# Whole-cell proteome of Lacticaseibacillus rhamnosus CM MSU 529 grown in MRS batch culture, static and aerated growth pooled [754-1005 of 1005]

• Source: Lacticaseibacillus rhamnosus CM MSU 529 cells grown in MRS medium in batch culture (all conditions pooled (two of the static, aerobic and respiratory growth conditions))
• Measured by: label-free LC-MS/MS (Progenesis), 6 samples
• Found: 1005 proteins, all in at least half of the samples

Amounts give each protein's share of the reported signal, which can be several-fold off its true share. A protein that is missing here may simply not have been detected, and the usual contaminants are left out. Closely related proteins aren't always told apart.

| rank | gene | description | amount (ppm) | found in |
| --- | --- | --- | --- | --- |
| 754 | murT | Lipid II isoglutaminyl synthase (glutamine-hydrolyzing) subunit MurT | 61 | 5/6 |
| 755 | LRHMDP2_696 | ABC transporter ATP-binding protein uup | 61 | 6/6 |
| 756 | mltG | Endolytic murein transglycosylase | 61 | 6/6 |
| 757 | LRHMDP2_921 | Carboxylesterase | 61 | 5/6 |
| 758 | LRHMDP2_515 | Putative acyltransferase | 60 | 6/6 |
| 759 | ruvB | Holliday junction ATP-dependent DNA helicase RuvB | 60 | 6/6 |
| 760 | LRHMDP2_2226 | MutT/nudix family protein | 60 | 6/6 |
| 761 | rnj | Ribonuclease J | 60 | 6/6 |
| 762 | LRHMDP2_413 | Meth_synt_2 domain-containing protein | 59 | 6/6 |
| 763 | LRHMDP2_799 | Ribosomal protein L7Ae family protein | 59 | 6/6 |
| 764 | LRHMDP2_2617 | Oxygen-insensitive NADPH nitroreductase | 58 | 6/6 |
| 765 | LRHMDP2_310 | Alpha-glycerophosphate oxidase | 58 | 6/6 |
| 766 | hflX |  | 58 | 6/6 |
| 767 | LRHMDP2_2335 | Fe-S_biosyn domain-containing protein | 58 | 5/6 |
| 768 | LRHMDP2_674 | DUF2263 domain-containing protein | 58 | 6/6 |
| 769 | LRHMDP2_1541 | Neutral endopeptidase | 58 | 4/6 |
| 770 | LRHMDP2_1754 | Uncharacterized protein | 57 | 6/6 |
| 771 | LRHMDP2_785 | ASCH domain-containing protein | 57 | 5/6 |
| 772 | LRHMDP2_2592 | Sugar phosphate isomerase/epimerase | 57 | 6/6 |
| 773 | LRHMDP2_2596 | 3-hydroxy-3-methylglutaryl coenzyme A reductase | 57 | 6/6 |
| 774 | LRHMDP2_2790 | Oxidoreductase (Putative) | 57 | 6/6 |
| 775 | era |  | 56 | 6/6 |
| 776 | mrnC | Mini-ribonuclease 3 | 56 | 6/6 |
| 777 | LRHMDP2_526 | Oligopeptide ABC transporter periplasmic oligopeptide-binding protein OppA | 55 | 6/6 |
| 778 | LRHMDP2_1222 | Acetyltransferase GNAT family | 55 | 6/6 |
| 779 | LRHMDP2_183 | Putative oxidoreductase/ Myosin-crossreactive antigen | 54 | 6/6 |
| 780 | LRHMDP2_964 | DD-transpeptidase | 54 | 6/6 |
| 781 | LRHMDP2_332 | Tagatose-6-phosphate kinase | 54 | 6/6 |
| 782 | LRHMDP2_2289 | 3-hydroxyisobutyrate dehydrogenase related beta-hydroxyacid dehydrogenase | 54 | 6/6 |
| 783 | coaD | Phosphopantetheine adenylyltransferase | 54 | 5/6 |
| 784 | LRHMDP2_368 | Fe-S_biosyn domain-containing protein | 54 | 4/6 |
| 785 | LRHMDP2_1727 | Phosphoglycerate mutase family protein | 54 | 6/6 |
| 786 | LRHMDP2_1025 | Pseudouridine synthase | 54 | 6/6 |
| 787 | LRHMDP2_523 | Oligopeptide transport ATP-binding protein OppD | 54 | 6/6 |
| 788 | LRHMDP2_2538 | Uncharacterized protein | 53 | 6/6 |
| 789 | tsaD | tRNA N6-adenosine threonylcarbamoyltransferase | 53 | 6/6 |
| 790 | LRHMDP2_2404 | Acid sugar phosphatase | 53 | 6/6 |
| 791 | LRHMDP2_623 | D-lactate dehydrogenase | 52 | 6/6 |
| 792 | LRHMDP2_1658 | DNA-entry nuclease (Competence-specific nuclease) | 52 | 5/6 |
| 793 | rsmG | Ribosomal RNA small subunit methyltransferase G | 52 | 5/6 |
| 794 | LRHMDP2_850 | Non-specific serine/threonine protein kinase | 52 | 6/6 |
| 795 | ackA | Acetate kinase | 52 | 5/6 |
| 796 | LRHMDP2_208 | Glutamine amidotransferase class I | 52 | 6/6 |
| 797 | LRHMDP2_217 | Zinc-type alcohol dehydrogenase-like protein | 52 | 6/6 |
| 798 | LRHMDP2_398 | Uncharacterized protein | 51 | 4/6 |
| 799 | LRHMDP2_1051 | ABC-type amino acid transport system permease and periplasmic component | 51 | 6/6 |
| 800 | LRHMDP2_1526 | Uncharacterized protein | 50 | 6/6 |
| 801 | LRHMDP2_1216 | Nudix hydrolase MutT family | 49 | 6/6 |
| 802 | LRHMDP2_2161 | Putative hydrolase of the HAD superfamily | 49 | 6/6 |
| 803 | LRHMDP2_1157 | Transcription accessory protein (S1 RNA-binding domain) | 48 | 6/6 |
| 804 | LRHMDP2_2694 | PTS system cellobiose-specific IIA component | 48 | 6/6 |
| 805 | LRHMDP2_422 | Mn-dependent transcriptional regulator MntR | 48 | 6/6 |
| 806 | LRHMDP2_2082 | HTH merR-type domain-containing protein | 48 | 6/6 |
| 807 | LRHMDP2_607 | Pyruvate oxidase | 48 | 6/6 |
| 808 | LRHMDP2_1006 | Uncharacterized protein | 48 | 6/6 |
| 809 | LRHMDP2_2177 | Uncharacterized protein | 48 | 6/6 |
| 810 | LRHMDP2_1417 | Putative gluconeogenesis factor | 48 | 6/6 |
| 811 | LRHMDP2_1660 | Glycosyltransferase | 47 | 6/6 |
| 812 | LRHMDP2_1170 | Uncharacterized protein | 47 | 6/6 |
| 813 | LRHMDP2_2380 | Phosphoesterase | 47 | 5/6 |
| 814 | LRHMDP2_1197 | PTS system mannose-specific IIA/IIB component | 47 | 6/6 |
| 815 | LRHMDP2_330 | Beta-lactamase domain-containing protein | 47 | 6/6 |
| 816 | LRHMDP2_2510 | Uncharacterized protein | 46 | 6/6 |
| 817 | LRHMDP2_2874 | Putative N6-adenine-specific DNA methylase | 46 | 6/6 |
| 818 | LRHMDP2_2858 | Aminopeptidase S (Leu, Val, Phe, Tyr preference) | 46 | 6/6 |
| 819 | mutM | Formamidopyrimidine-DNA glycosylase | 46 | 6/6 |
| 820 | nadD | Probable nicotinate-nucleotide adenylyltransferase | 46 | 6/6 |
| 821 | LRHMDP2_1108 | ADP-ribose pyrophosphatase | 46 | 6/6 |
| 822 | LRHMDP2_1452 | ABC transporter ATP-binding protein | 46 | 5/6 |
| 823 | LRHMDP2_677 | Alpha/beta hydrolase superfamily protein | 45 | 6/6 |
| 824 | LRHMDP2_2191 | Deoxyguanosinetriphosphate triphosphohydrolase | 45 | 6/6 |
| 825 | LRHMDP2_2231 | Uncharacterized protein | 45 | 6/6 |
| 826 | LRHMDP2_2715 | Corrinoid adenosyltransferase | 45 | 5/6 |
| 827 | LRHMDP2_486 | FAD:protein FMN transferase | 45 | 5/6 |
| 828 | LRHMDP2_2306 | Uncharacterized protein | 44 | 5/6 |
| 829 | LRHMDP2_852 | 16S rRNA m5C967 methyltransferase | 44 | 6/6 |
| 830 | LRHMDP2_1540 | PPK2 domain-containing protein | 44 | 5/6 |
| 831 | LRHMDP2_532 | Putative L-lactate dehydrogenase Fe-S oxidoreductase subunit YkgE | 44 | 6/6 |
| 832 | LRHMDP2_2577 | Beta-lactamase class C and other penicillin binding protein | 44 | 6/6 |
| 833 | LRHMDP2_2239 | Methyltranfer_dom domain-containing protein | 44 | 6/6 |
| 834 | LRHMDP2_1294 | PTS system N-acetylgalactosamine-specific IIB component | 44 | 5/6 |
| 835 | LRHMDP2_2565 | Flavodoxin | 44 | 4/6 |
| 836 | LRHMDP2_1830 | PTS system sucrose-specific IIB component / PTS system sucrose-specific IIC component | 44 | 4/6 |
| 837 | LRHMDP2_340 | Exonuclease SbcC | 43 | 4/6 |
| 838 | LRHMDP2_723 | Mevalonate kinase | 43 | 5/6 |
| 839 | LRHMDP2_1914 | 2-dehydro-3-deoxygluconate kinase | 43 | 6/6 |
| 840 | LRHMDP2_352 | Rrf2-linked NADH-flavin reductase | 43 | 6/6 |
| 841 | LRHMDP2_1100 | Phosphoglycerate mutase family 5 | 43 | 5/6 |
| 842 | LRHMDP2_575 | Biotin carboxyl carrier protein of acetyl-CoA carboxylase | 43 | 5/6 |
| 843 | parC | DNA topoisomerase 4 subunit A | 43 | 6/6 |
| 844 | LRHMDP2_1503 | SF3 helicase domain-containing protein | 42 | 5/6 |
| 845 | dacA | Diadenylate cyclase | 42 | 5/6 |
| 846 | LRHMDP2_1440 | Putative transcriptional regulator | 42 | 3/6 |
| 847 | LRHMDP2_1548 | Uncharacterized protein | 42 | 6/6 |
| 848 | LRHMDP2_2395 | Biotin--protein ligase | 42 | 5/6 |
| 849 | mscL | Large-conductance mechanosensitive channel | 42 | 6/6 |
| 850 | LRHMDP2_2219 | Uncharacterized protein | 41 | 6/6 |
| 851 | LRHMDP2_2680 | YycI domain-containing protein | 40 | 6/6 |
| 852 | tdk | Thymidine kinase | 40 | 6/6 |
| 853 | LRHMDP2_2209 | Putative deoxyribonuclease YcfH | 40 | 5/6 |
| 854 | mnmE | tRNA modification GTPase MnmE | 40 | 5/6 |
| 855 | LRHMDP2_2752 | GRAM_POS_ANCHORING domain-containing protein | 39 | 6/6 |
| 856 | LRHMDP2_917 | Hydrolase HAD subfamily IIIA | 39 | 5/6 |
| 857 | LRHMDP2_2852 | Beta-galactosidase | 39 | 6/6 |
| 858 | rnz | Ribonuclease Z | 39 | 6/6 |
| 859 | LRHMDP2_979 | Response regulator receiver:Transcriptional regulatory protein | 39 | 5/6 |
| 860 | LRHMDP2_1099 | TPR_REGION domain-containing protein | 38 | 6/6 |
| 861 | LRHMDP2_543 | RecD-like DNA helicase YrrC | 38 | 6/6 |
| 862 | LRHMDP2_1812 | Muramoyltetrapeptide carboxypeptidase | 38 | 4/6 |
| 863 | ruvA | Holliday junction ATP-dependent DNA helicase RuvA | 38 | 5/6 |
| 864 | mutS | DNA mismatch repair protein MutS | 38 | 6/6 |
| 865 | LRHMDP2_592 | zinc_ribbon_2 domain-containing protein | 38 | 6/6 |
| 866 | LRHMDP2_2325 | Oligopeptide transport ATP-binding protein OppF | 38 | 5/6 |
| 867 | LRHMDP2_77 | Ribose ABC transport system periplasmic ribose-binding protein RbsB | 38 | 6/6 |
| 868 | LRHMDP2_170 | Phosphoenolpyruvate-dependent sugar phosphotransferase system EIIB, putative sorbose specific | 37 | 6/6 |
| 869 | LRHMDP2_1301 | Subtilisin-like serine protease | 37 | 6/6 |
| 870 | lepA | Elongation factor 4 | 37 | 6/6 |
| 871 | pepX | Xaa-Pro dipeptidyl-peptidase | 36 | 5/6 |
| 872 | metN | Methionine import ATP-binding protein MetN | 36 | 6/6 |
| 873 | add | Adenosine deaminase | 36 | 6/6 |
| 874 | LRHMDP2_881 | Ornithine decarboxylase | 36 | 4/6 |
| 875 | LRHMDP2_354 | Beta-glucosidase | 36 | 6/6 |
| 876 | LRHMDP2_717 | Ribosomal RNA small subunit methyltransferase C | 36 | 6/6 |
| 877 | LRHMDP2_2788 | Zinc ABC transporter periplasmic-binding protein ZnuA | 35 | 5/6 |
| 878 | LRHMDP2_2679 | Zn-dependent hydrolase (Beta-lactamase superfamily) | 35 | 6/6 |
| 879 | LRHMDP2_458 | Glycosyl transferase group 1 | 35 | 5/6 |
| 880 | LRHMDP2_2768 | ABC-type amino acid transport system permease component | 35 | 5/6 |
| 881 | rsgA | Small ribosomal subunit biogenesis GTPase RsgA | 35 | 6/6 |
| 882 | LRHMDP2_1667 | Uncharacterized protein | 35 | 5/6 |
| 883 | LRHMDP2_2711 | Purine trans deoxyribosylase (Nucleoside deoxyribosyltransferase-I) | 35 | 5/6 |
| 884 | LRHMDP2_46 | Poly(Glycerol-phosphate) alpha-glucosyltransferase | 34 | 6/6 |
| 885 | fabH | 3-oxoacyl-[acyl-carrier-protein] synthase 3 | 34 | 5/6 |
| 886 | LRHMDP2_578 | Malonyl CoA-acyl carrier protein transacylase | 34 | 5/6 |
| 887 | LRHMDP2_2168 | mRNA interferase | 34 | 5/6 |
| 888 | whiA | Probable cell division protein WhiA | 34 | 5/6 |
| 889 | LRHMDP2_2724 | Fibrinogen-binding protein | 34 | 5/6 |
| 890 | LRHMDP2_1800 | PTS system cellobiose-specific IIB component | 33 | 6/6 |
| 891 | fni | Isopentenyl-diphosphate delta-isomerase | 33 | 6/6 |
| 892 | LRHMDP2_468 | Polysaccharide biosynthesis protein CpsM | 33 | 6/6 |
| 893 | LRHMDP2_2201 | YbbL ABC transporter ATP-binding protein | 33 | 6/6 |
| 894 | LRHMDP2_1046 | Transcriptional repressor of the fructose operon, DeoR family | 32 | 5/6 |
| 895 | LRHMDP2_2898 | Pyruvate formate-lyase-activating enzyme | 32 | 4/6 |
| 896 | topA | DNA topoisomerase 1 | 32 | 6/6 |
| 897 | LRHMDP2_2021 | PIN domain containing protein | 32 | 5/6 |
| 898 | LRHMDP2_2238 | Oxidoreductase aldo/keto reductase family | 32 | 5/6 |
| 899 | smc | Chromosome partition protein Smc | 32 | 6/6 |
| 900 | LRHMDP2_218 | Transcriptional regulator, MarR family/ Cinnamoyl ester hydrolase | 31 | 6/6 |
| 901 | uxuA | Mannonate dehydratase | 31 | 5/6 |
| 902 | LRHMDP2_2477 | Oligoendopeptidase F | 31 | 6/6 |
| 903 | LRHMDP2_1036 | Uncharacterized protein | 31 | 6/6 |
| 904 | LRHMDP2_1787 | Alanine acetyl transferase | 31 | 4/6 |
| 905 | LRHMDP2_1671 | Phosphoglycerate mutase family protein | 31 | 5/6 |
| 906 | LRHMDP2_480 | Guanylate kinase | 31 | 6/6 |
| 907 | dnaG | DNA primase | 31 | 6/6 |
| 908 | LRHMDP2_2607 | GNAT family acetyltransferase YjcF | 31 | 4/6 |
| 909 | LRHMDP2_551 | Uncharacterized protein | 30 | 6/6 |
| 910 | acpS | Holo-[acyl-carrier-protein] synthase | 30 | 5/6 |
| 911 | LRHMDP2_198 | Putative transcriptional regulator | 29 | 5/6 |
| 912 | ung | Uracil-DNA glycosylase | 29 | 5/6 |
| 913 | LRHMDP2_1705 | Lipoprotein | 29 | 5/6 |
| 914 | LRHMDP2_2634 | Citrate lyase holo-[acyl-carrier protein] synthase | 29 | 4/6 |
| 915 | LRHMDP2_2636 | Transcriptional regulator, GntR family | 29 | 6/6 |
| 916 | LRHMDP2_481 | Acetyltransferase GNAT family | 28 | 6/6 |
| 917 | mnmG | tRNA uridine 5-carboxymethylaminomethyl modification enzyme MnmG | 28 | 5/6 |
| 918 | LRHMDP2_1759 | Uncharacterized protein | 28 | 6/6 |
| 919 | LRHMDP2_1910 | Uncharacterized protein | 28 | 5/6 |
| 920 | LRHMDP2_2705 | FAD:protein FMN transferase | 28 | 5/6 |
| 921 | LRHMDP2_2738 | Unchracterized domain and putative acyltransferase | 28 | 5/6 |
| 922 | LRHMDP2_1722 | Glutamate--cysteine ligase | 28 | 5/6 |
| 923 | LRHMDP2_880 | Transcriptional regulator, repressor of the glutamine synthetase MerR family | 27 | 6/6 |
| 924 | LRHMDP2_1076 | Pyruvate carboxylase | 27 | 6/6 |
| 925 | LRHMDP2_2326 | Oligopeptide transport ATP-binding protein OppD | 27 | 5/6 |
| 926 | LRHMDP2_2739 | Uncharacterized protein | 27 | 3/6 |
| 927 | coaBC | Coenzyme A biosynthesis bifunctional protein CoaBC | 27 | 6/6 |
| 928 | fumC | Fumarate hydratase class II | 27 | 6/6 |
| 929 | LRHMDP2_1716 | Uncharacterized protein | 27 | 5/6 |
| 930 | LRHMDP2_1365 | Zinc protease | 26 | 6/6 |
| 931 | LRHMDP2_5 | Branched-chain amino acid ABC transporter amino acid-binding protein | 26 | 4/6 |
| 932 | LRHMDP2_1385 | Cell division protein FtsX | 26 | 4/6 |
| 933 | LRHMDP2_1037 | 2,3-cyclic-nucleotide 2-phosphodiesterase/3-nucleotidase | 26 | 5/6 |
| 934 | LRHMDP2_1898 | SSD domain-containing protein | 26 | 3/6 |
| 935 | LRHMDP2_2697 | Malolactic regulator | 25 | 5/6 |
| 936 | LRHMDP2_1864 | Uncharacterized protein | 25 | 6/6 |
| 937 | LRHMDP2_469 | Putative N-acetylgalactosaminyl-diphosphoundecaprenol glucuronosyltransferase | 25 | 5/6 |
| 938 | LRHMDP2_2366 | Putative pre-16S rRNA nuclease | 25 | 5/6 |
| 939 | LRHMDP2_2772 | Ribonuclease H | 25 | 6/6 |
| 940 | LRHMDP2_610 | Glycine betaine ABC transport system ATP-binding protein OpuAA | 25 | 5/6 |
| 941 | LRHMDP2_2505 | Uncharacterized protein | 24 | 4/6 |
| 942 | argH | Argininosuccinate lyase | 24 | 4/6 |
| 943 | LRHMDP2_618 | Homoserine dehydrogenase | 24 | 6/6 |
| 944 | LRHMDP2_273 | Trehalose-6-phosphate hydrolase | 24 | 4/6 |
| 945 | LRHMDP2_1143 | Dihydrofolate synthase / Folylpolyglutamate synthase | 23 | 5/6 |
| 946 | LRHMDP2_783 | Single-stranded-DNA-specific exonuclease RecJ | 23 | 5/6 |
| 947 | LRHMDP2_2520 | Putative transcriptional regulator | 22 | 5/6 |
| 948 | LRHMDP2_346 | NAD(P)H oxidoreductase YRKL | 22 | 5/6 |
| 949 | LRHMDP2_1072 | Endopeptidase La | 22 | 4/6 |
| 950 | dapB | 4-hydroxy-tetrahydrodipicolinate reductase | 22 | 6/6 |
| 951 | LRHMDP2_2377 | Protein DltD | 22 | 5/6 |
| 952 | LRHMDP2_2266 | Fe-S_biosyn domain-containing protein | 21 | 5/6 |
| 953 | LRHMDP2_1064 | Uncharacterized protein | 20 | 4/6 |
| 954 | LRHMDP2_585 | Alpha/beta superfamily hydrolase | 20 | 4/6 |
| 955 | LRHMDP2_1134 | Amino acid ABC transporter ATP-binding protein | 20 | 4/6 |
| 956 | LRHMDP2_887 | Uncharacterized protein | 20 | 4/6 |
| 957 | rqcH | Rqc2 homolog RqcH | 19 | 6/6 |
| 958 | LRHMDP2_958 | ABC transporter ATP-binding protein EcsA | 19 | 4/6 |
| 959 | LRHMDP2_2904 | ATP-dependent RNA helicase YfmL | 19 | 5/6 |
| 960 | LRHMDP2_2434 | Uncharacterized protein | 19 | 5/6 |
| 961 | LRHMDP2_2488 | ADP-ribosylglycohydrolase | 19 | 3/6 |
| 962 | purE | N5-carboxyaminoimidazole ribonucleotide mutase | 18 | 5/6 |
| 963 | LRHMDP2_838 | Oligopeptide transport ATP-binding protein OppF | 18 | 5/6 |
| 964 | LRHMDP2_922 | NADPH:quinone reductase related Zn-dependent oxidoreductase | 18 | 3/6 |
| 965 | prmA | Ribosomal protein L11 methyltransferase | 18 | 5/6 |
| 966 | LRHMDP2_2633 | Citrate lyase alpha chain | 18 | 3/6 |
| 967 | LRHMDP2_2031 | Heptaprenyl diphosphate synthase component II | 17 | 4/6 |
| 968 | LRHMDP2_583 | (3R)-hydroxymyristoyl-[acyl carrier protein] dehydratase | 17 | 4/6 |
| 969 | LRHMDP2_2861 | Uncharacterized protein | 17 | 5/6 |
| 970 | LRHMDP2_1537 | RNA methyltransferase TrmA family | 17 | 4/6 |
| 971 | hprK | HPr kinase/phosphorylase | 17 | 4/6 |
| 972 | xseA | Exodeoxyribonuclease 7 large subunit | 17 | 6/6 |
| 973 | atpE | ATP synthase subunit c | 17 | 3/6 |
| 974 | LRHMDP2_920 | Glyoxalase/bleomycin resistance protein/dioxygenase | 17 | 3/6 |
| 975 | LRHMDP2_2468 | 6-phosphogluconate dehydrogenase decarboxylating | 16 | 5/6 |
| 976 | LRHMDP2_2883 | Glutaredoxin-like protein NrdH | 16 | 3/6 |
| 977 | LRHMDP2_2818 | Uncharacterized protein | 16 | 3/6 |
| 978 | hisC | Histidinol-phosphate aminotransferase | 15 | 3/6 |
| 979 | LRHMDP2_876 | Uncharacterized protein | 15 | 4/6 |
| 980 | LRHMDP2_2389 | Transcriptional repressor for NAD biosynthesis | 15 | 4/6 |
| 981 | LRHMDP2_1133 | Amino acid ABC transporter amino acid-binding protein | 15 | 3/6 |
| 982 | LRHMDP2_1288 | 2-dehydro-3-deoxyphosphogluconate aldolase / 2-dehydro-3-deoxygluconate kinase | 15 | 3/6 |
| 983 | LRHMDP2_2808 | Glycosyltransferase LafB, responsible for the formation of Gal-Glc-DAG | 14 | 4/6 |
| 984 | LRHMDP2_1044 | Acyltransferase | 14 | 4/6 |
| 985 | LRHMDP2_1777 | ATPase AAA family | 13 | 6/6 |
| 986 | LRHMDP2_1923 | SHOCT domain-containing protein | 13 | 3/6 |
| 987 | LRHMDP2_164 | ABC transporter ATP-binding protein | 12 | 3/6 |
| 988 | LRHMDP2_1908 | HTH gntR-type domain-containing protein | 12 | 3/6 |
| 989 | glpK | Glycerol kinase | 12 | 3/6 |
| 990 | LRHMDP2_244 | Cystathionine gamma-lyase | 12 | 5/6 |
| 991 | LRHMDP2_2293 | Dihydrodipicolinate synthase | 12 | 3/6 |
| 992 | LRHMDP2_2731 | Alpha-L-fucosidase | 12 | 3/6 |
| 993 | LRHMDP2_169 | Sugar-binding transcriptional regulator, LacI family | 12 | 5/6 |
| 994 | LRHMDP2_1366 | Peptidase M16 family | 12 | 3/6 |
| 995 | LRHMDP2_2716 | 6-aminohexanoate-cyclic-dimer hydrolase | 12 | 3/6 |
| 996 | LRHMDP2_2276 | Ribosomal-protein-L7p-serine acetyltransferase | 11 | 3/6 |
| 997 | LRHMDP2_2005 | Pili retraction protein pilT | 10 | 3/6 |
| 998 | LRHMDP2_968 | Uncharacterized protein | 9.5 | 3/6 |
| 999 | LRHMDP2_2779 | Hydrolase haloacid dehalogenase-like family | 8.4 | 4/6 |
| 1000 | LRHMDP2_2781 | Excinuclease ABC subunit A | 6.6 | 3/6 |
| 1001 | purH | Bifunctional purine biosynthesis protein PurH | 6.5 | 5/6 |
| 1002 | citD | Citrate lyase acyl carrier protein | 6 | 4/6 |
| 1003 | LRHMDP2_1208 | Glycerophosphoryl diester phosphodiesterase | 5 | 3/6 |
| 1004 | LRHMDP2_2666 | S4-domain-containing heat shock protein | 4.8 | 4/6 |
| 1005 | purC | Phosphoribosylaminoimidazole-succinocarboxamide synthase | 4 | 4/6 |